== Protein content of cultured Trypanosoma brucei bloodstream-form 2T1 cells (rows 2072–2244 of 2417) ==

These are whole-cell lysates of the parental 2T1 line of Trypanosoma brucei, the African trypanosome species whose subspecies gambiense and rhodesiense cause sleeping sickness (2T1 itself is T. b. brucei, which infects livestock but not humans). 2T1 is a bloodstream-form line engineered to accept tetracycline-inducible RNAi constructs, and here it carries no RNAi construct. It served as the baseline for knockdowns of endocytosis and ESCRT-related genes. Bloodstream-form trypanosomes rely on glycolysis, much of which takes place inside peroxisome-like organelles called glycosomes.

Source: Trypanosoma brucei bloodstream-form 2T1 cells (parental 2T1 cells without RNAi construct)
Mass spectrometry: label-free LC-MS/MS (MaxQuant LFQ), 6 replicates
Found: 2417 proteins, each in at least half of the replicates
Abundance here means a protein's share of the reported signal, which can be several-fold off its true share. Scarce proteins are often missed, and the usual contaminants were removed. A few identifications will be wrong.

Tb927.3.4560 (5-AMP-activated protein kinase catalytic subunit alpha, putative): 37 ppm, detected in 5 of 6; Tb927.11.8820 (glutathionylspermidine synthetase, putative): 37 ppm, detected in 3 of 6; Tb927.11.13870 (uncharacterized protein, PH0010 family/AmmeMemoRadiSam system protein A, putative): 37 ppm, detected in 4 of 6; Tb927.11.15640 (mitochondrial RNA binding complex 1 subunit): 37 ppm, detected in 4 of 6; Tb927.6.2000 (spliceosome-associated protein, putative): 37 ppm, detected in 5 of 6; Tb927.4.3380 (myosin IB heavy chain, putative): 37 ppm, detected in 5 of 6; Tb927.11.3160 (hypothetical protein, conserved): 36 ppm, detected in 4 of 6; Tb927.11.9360 (prenyltransferase, putative): 36 ppm, detected in 4 of 6; Tb927.9.7690 (SUMO-interacting motif-containing protein): 36 ppm; Tb927.1.3450 (Uncharacterized protein): 36 ppm, detected in 4 of 6; Tb927.3.4920 (LETM1 and EF-hand domain-containing protein 1, putative): 36 ppm.
Tb927.11.3540 (hypothetical protein, conserved): 36 ppm, detected in 4 of 6; Tb927.3.4670 (cdc2-related kinase 10, putative): 36 ppm, detected in 5 of 6; Tb927.3.2470 (Pumilio homology domain family member 8): 36 ppm; Tb927.10.8330 (S. cerevisiae PSP1 homologue, putative): 36 ppm, detected in 5 of 6; Tb927.3.1080 (Present in the outer mitochondrial membrane proteome 23): 36 ppm, detected in 5 of 6; Tb927.11.16600 (exosome-associated protein 2): 36 ppm; Tb927.8.6250 (Nucleoporin NUP76): 36 ppm; Tb927.3.2110 (Mitochondrial import inner membrane translocase subunit TIM50): 36 ppm; Tb927.4.3310 (SET domain protein 14): 36 ppm; Tb927.11.16880 (leucine-rich repeat protein (LRRP), putative): 36 ppm; Tb927.4.620 (hypothetical protein, conserved): 36 ppm.
Tb927.11.1620 (hypothetical protein, conserved): 36 ppm, detected in 4 of 6; Tb927.11.14340 (exportin 1): 36 ppm, detected in 5 of 6; Tb927.8.3410 (Inositol hexakisphosphate, putative): 35 ppm, detected in 5 of 6; Tb927.8.3950 (hypothetical protein, conserved): 35 ppm, detected in 4 of 6; TB927.1.640 (BRCA2 OB1 domain-containing protein): 35 ppm; Tb927.5.4400 (hypothetical protein, conserved): 35 ppm, detected in 3 of 6; Tb927.9.9740 (AMP deaminase, putative): 35 ppm, detected in 5 of 6; Tb927.11.4570 (Ras-related protein Rab5B): 35 ppm; Tb927.2.6070 (mitochondrial RNA binding complex 1 subunit): 35 ppm, detected in 4 of 6; Tb927.3.3360 (acyltransferase, putative): 35 ppm, detected in 4 of 6; Tb927.11.7702 (U6 snRNA-associated Sm-like protein LSm5): 35 ppm, detected in 5 of 6.
Tb927.6.3900 (hypothetical protein, conserved): 34 ppm, detected in 5 of 6; Tb927.11.460 (predicted WD40 repeat protein): 34 ppm, detected in 5 of 6; H2F2 (REH2-associated factor 2): 34 ppm; Tb927.11.12860 (cAMP response protein, putative): 34 ppm, detected in 4 of 6; Tb927.7.4740 (hypothetical protein, conserved): 34 ppm, detected in 5 of 6; Tb927.4.890 (small nuclear ribonucleoprotein sm d3): 34 ppm, detected in 5 of 6; Tb927.4.4950 (Nucleolar protein 61): 34 ppm, detected in 4 of 6; Tb927.11.5250 (hypothetical protein, conserved): 34 ppm, detected in 5 of 6; Tb927.4.4740 (Sphingosine N-acyltransferase, putative): 34 ppm, detected in 4 of 6; Tb927.8.7780 (hypothetical protein, conserved): 34 ppm; Tb927.4.2280 (hypothetical protein, conserved): 34 ppm, detected in 3 of 6.
Tb927.10.7850 (protein-L-isoaspartate, putative): 33 ppm, detected in 4 of 6; Tb927.11.5190 (leucine-rich repeat protein (LRRP), putative): 33 ppm; Tb927.9.8780 (CCA tRNA nucleotidyltransferase): 33 ppm; Tb927.1.2600 (pumilio/PUF RNA binding protein 9): 33 ppm, detected in 5 of 6; Tb927.6.1850 (quiescin sulfhydryl oxidase): 33 ppm, detected in 5 of 6; Tb927.11.2440 (Tubulin cofactor C domain-containing protein 1): 33 ppm; Tb927.7.2200 (mitochondrial import inner membrane translocase subunit tim9): 33 ppm, detected in 4 of 6; Tb927.3.3120 (hypothetical protein, conserved): 33 ppm, detected in 4 of 6; Tb927.2.3020 (Component of motile flagella 76): 33 ppm, detected in 5 of 6; Tb927.7.3490 (synaptojanin, putative): 33 ppm, detected in 4 of 6; Tb927.10.11990 (60S ribosome subunit biogenesis protein NIP7, putative): 33 ppm, detected in 5 of 6.
Tb927.9.14230 (hypothetical protein, conserved): 33 ppm, detected in 4 of 6; Tb927.8.4080 (hypothetical protein, conserved): 33 ppm, detected in 4 of 6; Tb927.2.4780 (hypothetical protein, conserved): 33 ppm; Tb927.11.2320 (Hereditary spastic paraplegia protein strumpellin, putative): 33 ppm; Tb927.7.970 (60S ribosomal export protein NMD3): 33 ppm; Tb927.10.9870 (Component of motile flagella 12): 33 ppm, detected in 4 of 6; Tb927.10.9780 (ATP-dependent DEAD/H RNA helicase, putative): 33 ppm, detected in 4 of 6; Tb927.4.3300 (mitochondrial ATP-dependent zinc metallopeptidase, putative): 33 ppm; Tb927.11.14910 (protein phosphatase 2C, putative): 33 ppm, detected in 3 of 6; Tb927.10.1320 (hypothetical protein, conserved): 33 ppm, detected in 5 of 6; Tb927.8.8020 (monoglyceride lipase, putative): 32 ppm.
Tb927.8.4160 (hypothetical protein, conserved): 32 ppm, detected in 4 of 6; Tb927.11.13380 (VSG Exclusion Protein 2): 32 ppm; Tb927.7.510 (hypothetical protein, conserved): 32 ppm, detected in 4 of 6; Tb927.1.3270 (BRO1 domain-containing protein): 32 ppm, detected in 5 of 6; Tb927.11.5910 (WASH complex subunit 7, N-terminal/WASH complex subunit 7/WASH complex subunit 7, C-terminal, putative): 32 ppm; Tb927.3.3970 (Cell growth-regulating nucleolar protein, putative): 32 ppm, detected in 3 of 6; Tb927.4.4570 (hypothetical protein, conserved): 32 ppm, detected in 5 of 6; Tb927.6.2600 (ER membrane protein complex subunit 4): 32 ppm, detected in 3 of 6; Tb927.9.10530 (Flagellum attachment zone protein 4): 32 ppm, detected in 5 of 6; Tb11.0350 (Uncharacterized protein): 32 ppm; Tb927.9.15260 (ubx domain containing protein, putative): 32 ppm, detected in 4 of 6.
Tb927.10.6260 (ATP-dependent DEAD/H RNA helicase, putative): 32 ppm, detected in 5 of 6; Tb927.10.14200 (syntaxin 5): 32 ppm, detected in 4 of 6; Tb927.11.7710 (Gp63-1 surface protease homolog, putative): 32 ppm, detected in 5 of 6; Tb927.11.14490 (RNA polymerase subunit, putative): 32 ppm, detected in 4 of 6; Tb927.10.13980 (btb/poz domain containing protein, putative): 32 ppm, detected in 4 of 6; Tb927.11.7290 (pantothenate kinase subunit, putative): 32 ppm; Tb927.11.6780 (regulator of chromatin condensation, putative): 31 ppm, detected in 4 of 6; Tb927.3.4600 (hypothetical protein, conserved): 31 ppm; Tb927.4.4650 (diphthine synthase, putative): 31 ppm, detected in 3 of 6; Tb927.8.4480 (hypothetical protein, conserved): 31 ppm, detected in 4 of 6; Tb927.11.9550 (replication factor C, subunit 4, putative): 31 ppm, detected in 4 of 6.
Tb927.8.2160 (p-glycoprotein): 31 ppm, detected in 5 of 6; Tb927.7.4990 (hypothetical protein, conserved): 31 ppm, detected in 5 of 6; Tb927.11.8190 (DNA repair protein RAD51): 31 ppm, detected in 4 of 6; Tb927.7.3430 (cyclophilin-type peptidyl-prolyl cis-trans isomerase, putative): 31 ppm, detected in 3 of 6; Tb927.11.2330 (molybdopterin synthase sulphurylase protein, putative): 31 ppm, detected in 5 of 6; Tb927.9.14290 (Cytokinesis initiation factor 2): 31 ppm, detected in 4 of 6; Tb927.3.720 (zinc finger protein 3): 31 ppm, detected in 3 of 6; Tb927.9.4360 (RNA-editing ligase 1, mitochondrial): 31 ppm; Tb927.11.10700 (glucosidase II beta subunit-like protein, putative): 31 ppm, detected in 5 of 6; Tb927.8.4370 (hypothetical protein, conserved): 31 ppm, detected in 4 of 6; Tb927.7.3290 (WD domain, G-beta repeat, putative): 31 ppm, detected in 3 of 6.
Tb927.11.440 (conserved protein): 31 ppm, detected in 3 of 6; Tb927.8.6200 (tubulin folding cofactor D, putative): 30 ppm, detected in 3 of 6; Tb927.3.1140 (Surp module, putative): 30 ppm, detected in 4 of 6; Tb927.11.13080 (hypothetical protein, conserved): 30 ppm, detected in 3 of 6; Tb927.10.14360 (U2 small nuclear ribonucleoprotein 40K): 30 ppm, detected in 4 of 6; Tb927.9.7430 (variant surface glycoprotein (VSG)-related, putative): 30 ppm, detected in 4 of 6; Tb927.11.12830 (acyl-CoA binding protein, putative): 30 ppm, detected in 5 of 6; Tb927.10.3090 (hypothetical protein, conserved): 30 ppm, detected in 5 of 6; Tb927.8.6950 (roadblock/LC7 family member): 30 ppm, detected in 4 of 6; Tb927.6.1530 (Glutamine amidotransferase class-I, putative): 30 ppm, detected in 4 of 6; Tb927.7.4690 (hypothetical protein): 30 ppm, detected in 4 of 6.
Tb927.4.3660 (hypothetical protein, conserved): 30 ppm, detected in 4 of 6; Tb927.3.2670 (Kinetoplast polyadenylation factor 5): 30 ppm, detected in 5 of 6; Tb927.6.3310 (cysteine peptidase, Clan CA, family C2, putative): 30 ppm, detected in 5 of 6; Tb927.10.6290 (ATP-dependent DEAD/H RNA helicase, putative): 30 ppm, detected in 4 of 6; Tb927.1.1420 (conserved protein, unknown function): 29 ppm, detected in 4 of 6; Tb927.11.13820 (PWWP domain-containing protein 1): 29 ppm, detected in 4 of 6; Tb927.10.3390 (predicted TLD domain protein): 29 ppm, detected in 3 of 6; Tb927.11.8800 (hypothetical protein, conserved): 29 ppm, detected in 4 of 6; Tb927.9.2940 (hypothetical protein, conserved): 29 ppm, detected in 3 of 6; Tb927.9.11150 (hypothetical protein, conserved): 29 ppm; Tb927.8.2660 (Galactose oxidase, central domain containing protein, putative): 29 ppm, detected in 5 of 6.
Tb927.9.7540 (cysteine peptidase, Clan CA, family C2, putative): 29 ppm, detected in 3 of 6; Tb927.3.4910 (signal peptide peptidase, putative): 29 ppm, detected in 3 of 6; Tb927.8.920 (ubiquitin-conjugating enzyme E2, putative): 29 ppm, detected in 3 of 6; Tb927.10.14380 (Hsp70 protein, putative): 29 ppm; Tb927.10.3310 (Component of motile flagella 76b): 29 ppm, detected in 5 of 6; Tb927.11.1360 (zinc-finger of a C2HC-type, putative): 29 ppm, detected in 4 of 6; Tb927.10.820 (hypothetical protein, conserved): 29 ppm, detected in 4 of 6; Tb927.5.1780 (hypothetical protein, conserved): 29 ppm, detected in 5 of 6; Tb927.10.12190 (RAB-interacting protein, putative): 29 ppm, detected in 3 of 6; Tb927.8.560 (hypothetical protein, conserved): 29 ppm, detected in 5 of 6; Tb927.7.1420 (hypothetical protein, conserved): 28 ppm, detected in 4 of 6.
Tb927.10.14690 (syntaxin, putative): 28 ppm, detected in 4 of 6; Tb927.9.15890 (expression site-associated gene 5 (ESAG5) protein, putative): 28 ppm, detected in 4 of 6; Tb927.10.310 (pumillio/PUF RNA binding protein 3): 28 ppm, detected in 3 of 6; Tb927.5.2380 (hydrolase, alpha/beta fold family, putative): 28 ppm, detected in 3 of 6; Tb927.9.5710 (general transcription factor IIB): 28 ppm, detected in 5 of 6; Tb927.11.7140 (cell cycle sequence binding phosphoprotein (RBP33), putative): 28 ppm, detected in 3 of 6; Tb927.6.4130 (succinate dehydrogenase subunit 3): 28 ppm, detected in 5 of 6; Tb927.11.7940 (calmodulin, putative): 28 ppm, detected in 4 of 6; Tb927.3.1800 (hypothetical protein, conserved): 28 ppm, detected in 4 of 6; Tb927.10.10620 (hypothetical protein, conserved): 28 ppm, detected in 4 of 6; Tb927.10.7880 (Sperm tail/Sperm tail C-terminal domain containing protein, putative): 28 ppm, detected in 3 of 6.
Tb927.9.9260 (hypothetical protein, conserved): 28 ppm, detected in 4 of 6; Tb927.11.13680 (hypothetical protein, conserved): 28 ppm, detected in 3 of 6; Tb927.11.11000 (Calponin homology (CH) domain containing protein, putative): 28 ppm, detected in 3 of 6; Tb927.10.7130 (hypothetical protein, conserved): 28 ppm, detected in 5 of 6; Tb927.10.6230 (MORN repeat containing protein): 27 ppm, detected in 4 of 6; Tb927.3.1620 (ER-golgi trafficking TRAPP I complex 85 kDa subunit, putative): 27 ppm, detected in 4 of 6; Tb927.9.6430 (Rab geranylgeranyl transferase component A, putative): 27 ppm, detected in 3 of 6; Tb927.8.3810 (hypothetical protein, conserved): 27 ppm, detected in 5 of 6; Tb927.8.2130 (cyclic nucleotide-binding domain containing protein, putative): 27 ppm; Tb927.9.12380 (Histidine phosphatase superfamily (branch 1), putative): 27 ppm, detected in 4 of 6; Tb927.6.3820 (hypothetical protein, conserved): 27 ppm, detected in 5 of 6.
Tb927.11.15750 (AMP deaminase, putative): 27 ppm, detected in 3 of 6; Tb927.11.3850 (AMP deaminase, putative): 27 ppm; Tb927.9.2980 (hypothetical protein, conserved): 27 ppm, detected in 3 of 6; Tb927.10.6320 (CBF/Mak21 family, putative): 27 ppm, detected in 4 of 6; Tb927.11.12680 (prefoldin subunit 2, putative): 26 ppm, detected in 3 of 6; Tb927.8.3590 (hypothetical protein, conserved): 26 ppm, detected in 3 of 6; Tb927.11.280 (hypothetical protein, conserved): 26 ppm, detected in 4 of 6; Tb927.10.8710 (centrin-3): 26 ppm, detected in 3 of 6; Tb927.9.1410 (SUMO-interacting motif-containing protein): 26 ppm, detected in 5 of 6; Tb927.4.2640 (hypothetical protein, conserved): 26 ppm, detected in 4 of 6; Tb927.9.15470 (kinetoplastid-specific kinesin, group 2): 26 ppm, detected in 4 of 6.
Tb927.9.2580 (deoxyhypusine hydroxylase, putative): 26 ppm, detected in 4 of 6; Tb927.10.11510 (hypothetical protein, conserved): 26 ppm, detected in 4 of 6; Tb927.10.13650 (ADP-ribosylation factor-like protein 2-binding protein, putative): 26 ppm, detected in 3 of 6; Tb927.3.1340 (Nuclear cap-binding protein subunit 66): 26 ppm, detected in 5 of 6; Tb927.8.3380 (succinate dehydrogenase iron-sulfur subunit): 26 ppm, detected in 3 of 6; Tb927.7.4670 (ribosomal RNA processing protein 4): 26 ppm, detected in 3 of 6; Tb927.5.1390 (64 kDa invariant surface glycoprotein): 25 ppm, detected in 3 of 6; Tb927.9.12300 (replication factor C, subunit 3, putative): 25 ppm, detected in 4 of 6.